Title: GYG1, Glycogenin-1 in Homo sapiens [P46976] (entries 1 to 244 of 978)

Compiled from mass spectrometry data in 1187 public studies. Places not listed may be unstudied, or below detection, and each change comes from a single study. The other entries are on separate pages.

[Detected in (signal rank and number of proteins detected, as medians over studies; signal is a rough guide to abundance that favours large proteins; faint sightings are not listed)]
- 2-cell embryo; rank 58 of 6100 (1 study)
- germinal vesicle oocytes; rank 70 of 6000 (1 study)
- articular chondrocytes; rank 87 of 7200 (1 study)
- blastocyst; rank 140 of 5800 (1 study)
- soleus muscle; rank 180 of 4700 (2 studies, 170 to 190)
- blood neutrophils; rank 170 of 3800 (9 studies, middle half 160 to 220)
- oocytes; rank 140 of 1900 (1 study)
- neutrophils; rank 220 of 2900 (5 studies, 91 to 590)
- brainstem; rank 270 of 4000 (1 study)
- left ventricle myocardium; rank 230 of 2700 (3 studies, 140 to 290)
- type 2 skeletal muscle fibers; rank 200 of 1900 (1 study)
- interventricular septum; rank 340 of 5400 (1 study)
- skeletal muscle; rank 230 of 2100 (17 studies, middle half 160 to 280)
- left ventricle; rank 380 of 5000 (5 studies, 33 to 490)
- myocardium; rank 300 of 2800 (1 study)
- cultured adipocytes; rank 440 of 6000 (1 study)
- heart; rank 300 of 2800 (5 studies, 210 to 490)
- type 1 skeletal muscle fibers; rank 260 of 1900 (1 study)
- neural retina; rank 170 of 810 (1 study)
- SK-MEL-2 cells; rank 490 of 6600 (1 study)
- thoracic aorta; rank 500 of 6800 (1 study)
- right atrial appendage; rank 390 of 3900 (1 study)
- low-density neutrophils; rank 360 of 3200 (1 study)
- uterine fluid; rank 310 of 2400 (1 study)
- cardiac organoids; rank 460 of 5200 (2 studies, 230 to 700)
- skeletal muscle fibers; rank 310 of 2200 (7 studies, 150 to 1200)
- occipital artery; rank 440 of 4200 (1 study)
- left atrium; rank 500 of 5300 (1 study)
- retina; rank 450 of 4100 (2 studies, 420 to 480)
- temporal artery; rank 460 of 4200 (1 study)
- LGG275 astrocytoma cells; rank 530 of 5300 (1 study)
- circulating osteoprogenitor cells; rank 390 of 2900 (1 study)
- leukocytes; rank 220 of 880 (1 study)
- vertebra; rank 560 of 5700 (1 study)
- drain fluid; rank 300 of 1500 (1 study)
- right atrium; rank 580 of 5200 (2 studies, 540 to 620)
- pelvis bone marrow; rank 590 of 5500 (1 study)
- femoral artery; rank 490 of 3600 (1 study)
- sputum; rank 390 of 2200 (2 studies, 350 to 440)
- olfactory mucosa; rank 480 of 3300 (1 study)
- pelvis; rank 620 of 5400 (1 study)
- mesangial cells; rank 700 of 6800 (1 study)
- right ventricle myocardium; rank 430 of 2600 (1 study)
- AMO-1 cells; rank 630 of 5300 (1 study)
- infrarenal aorta; rank 420 of 2300 (1 study)
- adrenal gland; rank 740 of 6900 (2 studies, 680 to 790)
- muscle-tendon tissue; rank 500 of 3000 (1 study)
- microglia; rank 790 of 7200 (1 study)
- liver metastasis; rank 780 of 7000 (1 study)
- NIH:OVCAR-3 cells; rank 660 of 4900 (1 study)
- CD4+CCR6+ T cells; rank 660 of 5000 (1 study)
- EA.hy926 cells; rank 840 of 7900 (2 studies, 600 to 1100)
- BLM cells; rank 840 of 7700 (1 study)
- cardiac endothelial cells; rank 880 of 8400 (1 study)
- CD8+ T cell clones; rank 520 of 2800 (1 study)
- surgical drain fluid; rank 400 of 1700 (1 study)
- carotid artery; rank 460 of 2200 (1 study)
- MM.1S cells; rank 740 of 5600 (8 studies, middle half 490 to 1300)
- heart left ventricle; rank 560 of 3100 (5 studies, 450 to 1100)
- PSN1 cells; rank 940 of 8900 (1 study)
- dermal fibroblasts; rank 760 of 5700 (8 studies, middle half 670 to 1200)
- medulla oblongata; rank 540 of 2900 (1 study)
- liver endothelial cells; rank 920 of 8400 (1 study)
- tumor interstitial fluid; rank 480 of 2200 (1 study)
- lung endothelial cells; rank 930 of 8500 (1 study)
- CD8+ CAR-T cells; rank 810 of 6400 (1 study)
- OVSAHO cells; rank 720 of 5000 (1 study)
- ES-2 cells; rank 710 of 4800 (1 study)
- intermediate monocytes; rank 660 of 4100 (1 study)
- kidney endothelial cells; rank 940 of 8500 (1 study)
- gingival crevicular fluid; rank 310 of 880 (1 study)
- mammary epithelial and breast cancer cell lines; rank 700 of 4300 (1 study)
- WI-38 cells; rank 540 of 2500 (1 study)
- endothelial colony forming cells; rank 1000 of 8300 (1 study)
- blood outgrowth endothelial cells; rank 1000 of 8300 (1 study)
- skull bone marrow; rank 740 of 4300 (1 study)
- iPSC-derived microglia; rank 900 of 6500 (3 studies, 830 to 2300)
- lens; rank 340 of 880 (2 studies, 170 to 520)
- left atrial appendage; rank 550 of 2200 (1 study)
- SK-MEL-28 cells; rank 980 of 7000 (2 studies, 760 to 1200)
- saliva (microbial community with Homo sapiens); rank 440 of 1400 (1 study)
- macrophages; rank 710 of 3600 (2 studies, 380 to 1000)
- meningioma; rank 560 of 2100 (1 study)
- MRC-5 cells (Homo sapiens with Simian adenovirus Y25 with Severe acute respiratory syndrome coronavirus 2); rank 920 of 5900 (1 study)
- iPSC-derived cardiomyocytes; rank 820 of 4600 (6 studies, 510 to 2700)
- brain endothelial cells; rank 1100 of 8500 (1 study)
- SK-BR-3 cells; rank 910 of 5600 (3 studies, 440 to 2000)
- testis; rank 770 of 3900 (2 studies)
- carotid atherosclerotic plaque; rank 680 of 3000 (2 studies, 400 to 970)
- Panc-1 cells; rank 960 of 5900 (7 studies, 720 to 1600)
- SEM cells; rank 1100 of 8100 (1 study)
- low-grade serous ovarian carcinoma cell lines; rank 940 of 5500 (1 study)
- olfactory bulb; rank 700 of 3000 (2 studies, 180 to 1200)
- LPS141 cells; rank 1000 of 6600 (1 study)
- LOUCY cells; rank 780 of 3600 (1 study)
- trigeminal ganglion; rank 620 of 2300 (1 study)
- A375R cells; rank 980 of 5600 (1 study)
- NCI-H292 cells; rank 1000 of 6000 (1 study)
- urinary bladder; rank 890 of 4600 (1 study)
- KURAMOCHI cells; rank 940 of 5100 (1 study)
- mature monocyte-derived dendritic cells (Homo sapiens with human herpesvirus 2); rank 820 of 3800 (1 study)
- coronary artery endothelial cells; rank 910 of 4700 (3 studies, 740 to 1400)
- hepatocyte-like cells; rank 760 of 3300 (1 study)
- epidermis of skin equivalent; rank 800 of 3700 (1 study)
- aortic endothelial cells; rank 1100 of 6100 (2 studies, 940 to 1200)
- colon submucosa/wall; rank 740 of 3000 (1 study)
- HCC1937 cells; rank 860 of 4100 (1 study)
- monocyte-derived mature dendritic cells (Homo sapiens with Human alphaherpesvirus 2); rank 860 of 3900 (1 study)
- endometrium; rank 870 of 4000 (1 study)
- mature monocyte-derived dendritic cells; rank 850 of 3800 (1 study)
- bone marrow mesenchymal stromal cells; rank 960 of 4800 (2 studies, 930 to 1000)
- monocyte-derived mature dendritic cells; rank 870 of 3900 (1 study)
- vertebra bone marrow; rank 1000 of 5400 (1 study)
- synovial fibroblasts; rank 900 of 4100 (2 studies, 680 to 1100)
- melanoma; rank 1200 of 7300 (3 studies, 730 to 2700)
- subcutaneous adipose tissue; rank 980 of 4800 (2 studies, 670 to 1300)
- BT40 cells; rank 970 of 4600 (1 study)
- mature monocyte-derived dendritic cells (Homo sapiens with human herpesvirus 1); rank 880 of 3800 (1 study)
- iPSC-derived macrophages; rank 970 of 4500 (4 studies, 340 to 1500)
- monocyte-derived mature dendritic cells (Homo sapiens with Human alphaherpesvirus 1); rank 900 of 3900 (1 study)
- Purkinje cells; rank 840 of 3400 (1 study)
- synovial membrane; rank 1200 of 7000 (1 study)
- ocular surface; rank 580 of 1600 (1 study)
- 1321N1 cells; rank 1500 of 11000 (1 study)
- cartilage; rank 370 of 620 (1 study)
- HMy2.C1R cells; rank 1300 of 7700 (1 study)
- pancreatic tumor; rank 1300 of 7600 (3 studies, 1200 to 1500)
- lung; rank 950 of 4000 (8 studies, middle half 860 to 990)
- SK-MEL-147 cells; rank 1300 of 8000 (1 study)
- aortic valve; rank 930 of 3800 (1 study)
- prostate cancer cells; rank 1500 of 9600 (1 study)
- pancreatic islets; rank 1000 of 4700 (3 studies, 890 to 2300)
- AC16 cells; rank 1200 of 6500 (2 studies, 1100 to 1400)
- peripheral blood mononuclear cells; rank 1200 of 5900 (5 studies, 1000 to 3200)
- tear fluid; rank 800 of 2700 (6 studies, 460 to 1000)
- BJ-5ta cells; rank 1200 of 6400 (1 study)
- hematopoietic stem cells; rank 920 of 3500 (1 study)
- HT-29 cells; rank 1400 of 8300 (4 studies, 1200 to 4200)
- iPSC-derived endothelial cells; rank 1300 of 6700 (1 study)
- sperm; rank 1100 of 5000 (5 studies, 840 to 1800)
- monocyte-derived macrophages; rank 1100 of 5000 (8 studies, middle half 790 to 1500)
- H1299 cells; rank 1300 of 7300 (3 studies, 1000 to 2100)
- GP2d cells; rank 1200 of 6200 (1 study)
- melanoma tumor; rank 820 of 2700 (1 study)
- brain; rank 1100 of 4500 (4 studies, 650 to 1200)
- intestinal organoid monolayers (Homo sapiens with microbial community); rank 1300 of 6300 (1 study)
- white matter; rank 890 of 3100 (4 studies, 610 to 1400)
- bronchoalveolar lavage fluid (Homo sapiens with Severe acute respiratory syndrome coronavirus 2); rank 430 of 720 (1 study)
- saliva; rank 480 of 900 (2 studies, 330 to 630)
- pericytes (Homo sapiens with Severe acute respiratory syndrome coronavirus 2); rank 1300 of 6500 (1 study)
- KM12C cells; rank 1300 of 6800 (1 study)
- HUVEC; rank 1400 of 7500 (4 studies, 970 to 1700)
- limbal epithelial stem cells; rank 1000 of 4100 (1 study)
- patient-derived tumoroids; rank 1300 of 6600 (1 study)
- spleen; rank 920 of 3200 (1 study)
- dentate gyrus; rank 1100 of 4900 (1 study)
- KM12SM cells; rank 1300 of 6700 (1 study)
- medulloblastoma tumor; rank 1500 of 8300 (1 study)
- hepatic stellate cells; rank 1300 of 6400 (1 study)
- cerebellum; rank 1000 of 3700 (5 studies, 330 to 1800)
- frontal cortex; rank 1000 of 3900 (4 studies, 700 to 1400)
- wound fluid; rank 450 of 750 (1 study)
- skin tumor; rank 1300 of 6500 (1 study)
- A431 cells; rank 1300 of 6200 (4 studies, 890 to 4100)
- meninges; rank 880 of 2800 (2 studies, 810 to 940)
- skeletal muscle myotubes; rank 970 of 3400 (2 studies, 710 to 1200)
- SK-OV-3 cells; rank 1100 of 4400 (2 studies, 1100 to 1200)
- cultured cancer cells; rank 1500 of 8300 (1 study)
- cerebellar cortex; rank 650 of 1500 (1 study)
- mitral valve; rank 920 of 3000 (1 study)
- glomeruli; rank 1100 of 4000 (2 studies, 850 to 1300)
- meibomian gland carcinoma cells; rank 1000 of 3800 (1 study)
- chronic lymphocytic leukemia cells; rank 1100 of 4000 (2 studies, 770 to 1400)
- SNU-387 cells; rank 1400 of 6300 (2 studies, 1000 to 1700)
- HAP1 cells; rank 1400 of 7100 (11 studies, middle half 1100 to 2000)
- brain organoids (Homo sapiens with Oropouche virus); rank 1300 of 5200 (1 study)
- IGROV1 cells; rank 1200 of 5200 (1 study)
- neuroepithelial stem cells; rank 990 of 3200 (1 study)
- skin organoid epidermis; rank 1500 of 7100 (1 study)
- MRC-5 cells; rank 1200 of 4700 (2 studies, 1000 to 1400)
- gingival crevicular fluid (Homo sapiens with microbial community); rank 870 of 2500 (1 study)
- pericytes (Homo sapiens with Human immunodeficiency virus 1 with Severe acute respiratory syndrome coronavirus 2); rank 1400 of 6500 (1 study)
- skull; rank 1100 of 4200 (2 studies, 660 to 1600)
- colon organoids; rank 1300 of 5100 (2 studies, 1100 to 1400)
- THP-1 macrophages; rank 1200 of 4800 (8 studies, middle half 1100 to 1600)
- endometrial stromal cells; rank 630 of 1300 (1 study)
- pancreatic stellate cells; rank 1200 of 4200 (1 study)
- BT-549 cells; rank 1400 of 5900 (4 studies, 760 to 2100)
- dermal lymphatic endothelial cells; rank 1200 of 4600 (1 study)
- stem cell-derived islets; rank 1200 of 4700 (1 study)
- platelets; rank 1100 of 3500 (4 studies, 620 to 1300)
- imBMEP-A cells; rank 1100 of 3500 (1 study)
- KMS-34 cells; rank 1200 of 4700 (1 study)
- mural thrombus; rank 750 of 1700 (1 study)
- LP-1 cells; rank 1600 of 8100 (1 study)
- colon; rank 1200 of 4400 (5 studies, 950 to 1800)
- vertebral bone marrow; rank 500 of 760 (1 study)
- 3D bone model; rank 1100 of 3300 (1 study)
- trophectoderm-like cells; rank 1700 of 8600 (1 study)
- parietal cortex; rank 1100 of 3700 (1 study)
- skin-derived mast cells; rank 1200 of 4100 (1 study)
- oral squamous cell carcinoma tissue; rank 760 of 1700 (1 study)
- AML cells; rank 1400 of 5800 (4 studies, 920 to 1600)
- CaOV3 cells; rank 1300 of 5000 (1 study)
- head and neck squamous cell carcinoma tumor; rank 1800 of 9200 (1 study)
- memory T cells; rank 1400 of 5500 (1 study)
- THP-1 macrophages (Homo sapiens with Vaccinia virus); rank 1600 of 7200 (1 study)
- glioma stem cells; rank 1600 of 7000 (3 studies, 1400 to 4500)
- JJN-3 cells; rank 1700 of 8400 (1 study)
- cardiac fibroblasts; rank 1100 of 3200 (2 studies, 550 to 1600)
- SW1463 cells; rank 1800 of 8600 (1 study)
- Calu-3 cells (Homo sapiens with Severe acute respiratory syndrome coronavirus 2); rank 1600 of 7400 (4 studies, 800 to 2300)
- amnion; rank 870 of 2100 (1 study)
- colon cancer cells; rank 1500 of 6100 (1 study)
- SK-HEP-1 cells; rank 1200 of 3600 (1 study)
- SW480 cells; rank 1600 of 6900 (7 studies, 1100 to 2800)
- CD4+ T cells; rank 1400 of 5300 (2 studies, 1000 to 1800)
- bone marrow mesenchymal progenitor cells; rank 1100 of 3500 (1 study)
- PL-21 cells; rank 1500 of 5700 (1 study)
- HMEC-1 cells; rank 1100 of 3300 (1 study)
- OPM-2 cells; rank 1800 of 8100 (1 study)
- HPB-ALL cells; rank 1100 of 3200 (1 study)
- exocrine pancreas; rank 1500 of 5800 (2 studies, 1400 to 1600)
- cerebral cortex; rank 1400 of 5500 (5 studies, 1100 to 2200)
- CD4+ CAR-T cells; rank 1400 of 5100 (1 study)
- OCI-AML3 cells; rank 1300 of 4300 (3 studies, 1100 to 2300)
- Hs68 cells; rank 670 of 1200 (1 study)
- HFF-1 cells (Homo sapiens with Human betaherpesvirus 5); rank 1400 of 5100 (1 study)
- SUM159PT cells; rank 1500 of 5600 (5 studies, 950 to 2700)
- MCF7 cells; rank 1300 of 4600 (30 studies, middle half 890 to 2000)
- colorectal tumor; rank 1300 of 4000 (5 studies, 1200 to 1600)
- uterosacral ligament; rank 580 of 870 (1 study)
- organotypic epidermis; rank 1600 of 6700 (1 study)
- glioblastoma cells; rank 1700 of 7200 (3 studies, 630 to 3400)
- myoblasts (Homo sapiens with Zika virus); rank 1100 of 3300 (1 study)
- KBM-7 cells; rank 1700 of 7500 (1 study)
- T47D cells; rank 1300 of 4300 (8 studies, middle half 1200 to 1600)
- HFF-1 cells (Homo sapiens with Monkeypox virus); rank 1100 of 3000 (1 study)
- U1 cells (Homo sapiens with Human immunodeficiency virus 1); rank 1600 of 6400 (1 study)
- NB4 cells; rank 1400 of 4900 (2 studies, 520 to 2300)
- HEK293A cells; rank 1300 of 4400 (1 study)
- MV4-11 cells; rank 1600 of 6300 (6 studies, 1200 to 2600)
- differentiated neural progenitor cells; rank 1600 of 5900 (1 study)
- SaOS-2 cells; rank 1700 of 7000 (1 study)